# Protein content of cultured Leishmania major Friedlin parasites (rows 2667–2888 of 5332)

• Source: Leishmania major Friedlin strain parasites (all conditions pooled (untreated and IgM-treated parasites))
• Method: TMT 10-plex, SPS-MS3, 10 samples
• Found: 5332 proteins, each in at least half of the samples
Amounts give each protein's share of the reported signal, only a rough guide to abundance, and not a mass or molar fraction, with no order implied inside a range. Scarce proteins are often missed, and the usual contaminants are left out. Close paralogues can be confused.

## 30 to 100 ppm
• LmjF.01.0190 – hypothetical protein, conserved
• LmjF.01.0330 – hypothetical protein, conserved
• LmjF.02.0320 – ribosomal RNA processing protein 41B, putative
• LmjF.02.0650 – MICOS complex subunit 32, putative
• LmjF.03.0440 – 60S acidic ribosomal protein P2, putative
• LmjF.03.0840 – hypothetical protein, conserved
• LmjF.04.0500 – Nucleotidyltransferase domain containing protein, putative
• LmjF.04.0590 – hypothetical protein
• LmjF.05.0070 – dynein light chain, putative
• LmjF.05.1090 – double-strand-break repair protein rad21 homolog, putative
• LmjF.06.0090 – ATP-binding cassette protein subfamily G, member 2
• LmjF.06.0190 – hypothetical protein, conserved
• LmjF.06.0330 – hypothetical protein, conserved
• LmjF.06.0460 – ATP-NAD kinase-like protein
• LmjF.06.0560 – deoxyuridine triphosphatase, putative
• LmjF.06.0680 – hypothetical protein, conserved
• LmjF.06.0690 – hypothetical protein, conserved
• LmjF.06.0700 – C2 domain/Ankyrin repeats (3 copies), putative
• LmjF.06.1020 – G-patch domain containing protein, putative
• LmjF.06.1040 – hypothetical protein, conserved
• LmjF.07.0090 – methionine synthase, putative
• LmjF.07.0490 – hypothetical protein, conserved
• LmjF.07.1130 – hypothetical protein, conserved
• LmjF.08.0180 – Bacterial transferase hexapeptide (six repeats), putative
• LmjF.08.0560 – hypothetical protein, conserved
• LmjF.09.0470 – kinetoplastid-specific phospho-protein phosphatase, putative
• LmjF.09.0670 – prefoldin subunit 2, putative
• LmjF.09.0870 – hypothetical protein, conserved
• LmjF.09.1180 – hypothetical protein, conserved
• LmjF.09.1430 – ubiquinone biosynthesis protein-like protein, putative
• LmjF.10.0220 – Amastin surface glycoprotein, putative
• LmjF.10.0860 – Ribosome biogenesis protein Nop16, putative
• LmjF.10.0940 – hypothetical protein, conserved
• LmjF.11.1350 – hypothetical protein, conserved
• LmjF.12.0610 – TPR repeat, putative
• LmjF.13.0130 – Kinesin-13 2
• LmjF.13.0140 – hypothetical protein, conserved
• LmjF.13.0250 – Nucleoporin NUP48
• LmjF.13.0650 – palmitoyl acyltransferase 6, putative
• LmjF.13.0690 – PSP1 C-terminal conserved region, putative
• LmjF.13.0810 – hypothetical protein, conserved
• LmjF.13.0940 – N(2), N(2)-dimethylguanosine tRNA methyltransferase, putative
• LmjF.13.0990 – hypothetical protein, conserved
• LmjF.13.1240 – Thiamin pyrophosphokinase, vitamin B1 binding domain containing protein, putative
• LmjF.14.0220 – PX domain containing protein, putative
• LmjF.14.0540 – ion transport protein-like protein
• LmjF.14.0800 – hypothetical protein, conserved
• LmjF.14.1210 – NLI interacting factor-like phosphatase, putative
• LmjF.15.1020 – solanesyl-diphosphate synthase, putative
• LmjF.15.1180 – hypothetical protein, conserved
• LmjF.15.1400 – hypothetical protein, conserved
• LmjF.16.0310 – Met-10+ like-protein, putative
• LmjF.16.0360 – hypothetical protein, conserved
• LmjF.16.0450 – hypothetical protein, conserved
• LmjF.16.0830 – Iron-sulfur assembly protein 1, putative
• LmjF.16.0870 – protein kinase, putative
• LmjF.16.0970 – hypothetical protein, conserved
• LmjF.17.0460 – DnaJ domain containing protein, putative
• LmjF.17.0580 – bis(5-nucleosyl)-tetraphosphatase, symmetrical-like protein
• LmjF.17.0710 – Myb-like DNA-binding domain containing protein, putative
• LmjF.17.1160 – UDP-sugar pyrophosphorylase
• LmjF.17.1380 – hypothetical protein, conserved
• LmjF.18.0280 – hypothetical protein, conserved
• LmjF.18.0320 – Domain of unknown function (DUF4379), putative
• LmjF.18.0450 – serine carboxypeptidase (CBP1), putative
• LmjF.18.1210 – prolyl-tRNA synthetase, putative
• LmjF.18.1440 – EF-hand domain pair, putative
• LmjF.18.1590 – hypothetical protein, unknown function
• LmjF.19.0270 – hypothetical protein, conserved
• LmjF.19.0280 – Sarcalumenin, putative
• LmjF.19.0400 – Vesicle-trafficking protein SEC22, putative
• LmjF.19.0540 – hypothetical protein, conserved
• LmjF.19.0810 – vps53-like domain protein
• LmjF.19.1600 – SRP19 protein, putative
• LmjF.20.0705 – conserved protein, unknown function
• LmjF.20.1520 – Domain of unknown function (DUF4455)/Domain of unknown function (DUF4456), putative
• LmjF.20.1690 – SNAP protein, putative
• LmjF.21.0500 – hypothetical protein, conserved
• LmjF.21.0510 – hypothetical protein, conserved
• LmjF.21.0720 – hypothetical protein, conserved
• LmjF.21.0770 – hypothetical protein, conserved
• LmjF.21.0950 – Programmed cell death protein 2, C-terminal putative domain containing protein, putative
• LmjF.21.1440 – cytochrome b5-like Heme/Steroid binding domain containing protein, putative
• LmjF.21.1620 – mitochondrial RNA binding complex 1 subunit, putative
• LmjF.22.0310 – carnitine palmitoyltransferase-like protein
• LmjF.22.0440 – hypothetical protein, conserved
• LmjF.22.1220 – hypothetical protein, conserved
• LmjF.23.1690 – hypothetical protein
• LmjF.24.0070 – hypothetical protein, conserved
• LmjF.24.1240 – hypothetical protein, conserved
• LmjF.24.1930 – hypothetical protein, conserved
• LmjF.24.1970 – Nucleoporin NUP76
• LmjF.24.2190 – hypothetical protein, conserved
• LmjF.25.0470 – Kringle domain containing protein, putative
• LmjF.25.0710 – SCAMP family, putative
• LmjF.25.1280 – Cullin family/Cullin protein neddylation domain containing protein, putative
• LmjF.25.1370 – TAP42-like family, putative
• LmjF.25.1410 – DNA polymerase delta subunit 2, putative
• LmjF.25.1850 – hypothetical protein, conserved
• LmjF.25.2080 – elongation factor 2-like protein
• LmjF.25.2160 – hypothetical protein, conserved
• LmjF.25.2320 – Microsomal signal peptidase 12 kDa subunit (SPC12), putative
• LmjF.25.2370 – adenylate kinase, putative
• LmjF.25.2420 – hypothetical protein, conserved
• LmjF.26.0190 – Scaffold protein Nfu/NifU N terminal/NifU-like domain containing protein, putative
• LmjF.26.0580 – Protein of unknown function (DUF525), putative
• LmjF.26.1320 – hypothetical protein, conserved
• LmjF.26.1820 – hypothetical protein, conserved
• LmjF.26.1850 – Engulfment and cell motility domain-containing protein
• LmjF.26.2090 – hypothetical protein, unknown function
• LmjF.26.2490 – hypothetical protein, conserved
• LmjF.27.0410 – heat shock protein DNAJ, putative
• LmjF.27.0590 – Domain of unknown function (DUF4470)/Domain of unknown function (DUF4471), putative
• LmjF.27.0810 – glutaredoxin-like protein
• LmjF.27.1090 – Emopamil binding protein, putative
• LmjF.27.1440 – Snf7, putative
• LmjF.27.1940 – cdc2-related kinase 9
• LmjF.27.2320 – protein phosphatase 2C, putative
• LmjF.28.0060 – hypothetical protein, conserved
• LmjF.28.0160 – RNA binding protein, putative
• LmjF.28.0180 – hypothetical protein, conserved
• LmjF.28.0430 – hypothetical protein, conserved
• LmjF.28.0560 – hypothetical protein, conserved
• LmjF.28.2070 – tRNA threonylcarbamoyl adenosine modification protein, Sua5/YciO/YrdC/YwlC family, putative
• LmjF.28.2120 – cullin 2, putative
• LmjF.28.2180 – hypothetical protein, conserved
• LmjF.28.2810 – hypothetical protein, conserved
• LmjF.28.2930 – Low-affinity phosphate transporter PHO91
• LmjF.29.0010 – 3,2-trans-enoyl-CoA isomerase, mitochondrial precursor-like protein
• LmjF.29.0440 – kinetoplastid-specific phospho-protein phosphatase, putative
• LmjF.29.0810 – hypothetical protein, conserved
• LmjF.29.1380 – hypothetical protein, conserved
• LmjF.29.1850 – pre-RNA processing PIH1/Nop17, putative
• LmjF.29.1860 – hypothetical protein, conserved
• LmjF.29.2140 – C-8 sterol isomerase-like protein
• LmjF.29.2280 – acyltransferase, putative
• LmjF.30.0440 – Ribosome recycling factor, putative
• LmjF.30.0510 – hypothetical protein, conserved
• LmjF.30.1050 – mitochondrial carrier protein-like protein
• LmjF.30.1150 – MA3 domain containing protein, putative
• LmjF.30.1540 – phosphopantothenoylcysteine decarboxylase, putative
• LmjF.30.1890 – Adenylate kinase, nuclear
• LmjF.30.2240 – hypothetical protein, conserved
• LmjF.30.2640 – hypothetical protein, conserved
• LmjF.30.2830 – hypothetical protein, conserved
• LmjF.30.3020 – hypothetical protein, conserved
• LmjF.30.3300 – UV excision repair RAD23-like protein
• LmjF.31.0580 – amino acid transporter aATP11, putative
• LmjF.31.1320 – protein phosphatase 2C, putative
• LmjF.31.1430 – pentamidine resistance protein 1
• LmjF.31.1550 – Mitochondrial ribosomal protein L51 / S25 / CI-B8 domain containing protein, putative
• LmjF.31.1840 – Protein kinase domain containing protein, putative
• LmjF.32.0715 – U6 snRNA-associated Sm-like protein LSm4p
• LmjF.32.0985 – Vps23 core domain containing protein, putative
• LmjF.32.1100 – exportin 1, putative
• LmjF.32.1530 – NUDIX hydrolase dihydroneopterin triphosphate pyrophosphohydrolase/hydrolase, putative
• LmjF.32.2270 – membrane associated protein-like protein
• LmjF.32.2440 – mitochondrial RNA binding complex 1 subunit, putative
• LmjF.32.2480 – hypothetical protein, conserved
• LmjF.32.2560 – GPI transamidase component Tta1, putative
• LmjF.32.2750 – Guanine nucleotide exchange factor in Golgi transport N-terminal/Sec7 domain containing protein, putative
• LmjF.32.2930 – tubulin-tyrosine ligase-like protein
• LmjF.32.2970 – tubulin binding cofactor A-like protein
• LmjF.32.3850 – hypothetical protein, unknown function
• LmjF.32.3910 – Endoplasmic Reticulum-Golgi Intermediate Compartment (ERGIC)/Endoplasmic reticulum vesicle transporter, putative
• LmjF.33.0070 – hypothetical protein, conserved
• LmjF.33.0080 – hypothetical protein, conserved
• LmjF.33.0270 – Mpv17 / PMP22 family, putative
• LmjF.33.1035 – hypothetical protein, conserved
• LmjF.33.1180 – Axonemal inner arm dynein light chain, putative
• LmjF.33.1270 – hypothetical protein, conserved
• LmjF.33.2940 – hypothetical protein, conserved
• LmjF.34.1160 – hypothetical protein, conserved
• LmjF.34.2240 – Glycosyl hydrolase family 65 central catalytic domain/Glycosyl hydrolase family 65, C-terminal domain containing protein, put
• LmjF.34.2480 – hypothetical protein, conserved
• LmjF.34.2600 – acyl-CoA binding protein, putative
• LmjF.34.2710 – hypothetical protein, conserved
• LmjF.34.2850 – serine acetyltransferase
• LmjF.34.3390 – hypothetical protein, conserved
• LmjF.34.3890 – hypothetical protein, conserved
• LmjF.34.4030 – geranylgeranyltransferase, putative
• LmjF.34.4110 – hypothetical protein, conserved
• LmjF.34.4240 – FHA domain containing protein, putative
• LmjF.35.0350 – hypothetical protein, conserved
• LmjF.35.0560 – phosphatidylinositol-4-phosphate 5-kinase-like, putative
• LmjF.35.1030 – zinc finger protein family member, putative
• LmjF.35.1080 – Tripartite attachment complex protein 65
• LmjF.35.1130 – oligosaccharyl transferase-like protein
• LmjF.35.1290 – hypothetical protein, conserved
• LmjF.35.2310 – hypothetical protein, conserved
• LmjF.35.2490 – hypothetical protein, conserved
• LmjF.35.2910 – dynein light chain, putative
• LmjF.35.2970 – hypothetical protein, conserved
• LmjF.35.3010 – trypanothione-dependent glyoxalase I
• LmjF.35.3040 – hypothetical protein, conserved
• LmjF.35.3220 – hypothetical protein, conserved
• LmjF.35.3320 – transport protein particle (TRAPP) subunit, putative
• LmjF.35.3380 – poly A polymerase regulatory subunit, putative
• LmjF.35.3460 – peroxidase, putative
• LmjF.35.3500 – zinc finger protein, putative
• LmjF.35.4670 – katanin, putative
• LmjF.35.4760 – hypothetical protein, conserved
• LmjF.36.0060 – L-ribulokinase, putative
• LmjF.36.1290 – hypothetical protein, conserved
• LmjF.36.1360 – adenylate kinase, putative
• LmjF.36.2310 – Mitochondrial ribosomal protein S18, putative
• LmjF.36.2640 – hypothetical protein, conserved
• LmjF.36.2710 – mitochondrial ATP-dependent zinc metallopeptidase, putative
• LmjF.36.2910 – hypothetical protein, conserved
• LmjF.36.3050 – hypothetical protein, conserved
• LmjF.36.3380 – hypothetical protein, conserved
• LmjF.36.3710 – hypothetical protein, conserved
• LmjF.36.4120 – hypothetical protein, conserved
• LmjF.36.4430 – asparaginase-like protein
• LmjF.36.4440 – hypothetical protein, conserved
• LmjF.36.4950 – 2OG-Fe(II) oxygenase superfamily, putative
• LmjF.36.5240 – glycosyl hydrolase, putative
• LmjF.36.5650 – hypothetical protein, conserved
• LmjF.36.5940 – A distinct subfamily of CDD/CDA-like deaminases, putative
• LmjF.36.6340 – ubiquitin-protein ligase, putative
• LmjF.36.6400 – 40S ribosomal protein S8, putative
• LmjF.36.6810 – Thioesterase superfamily, putative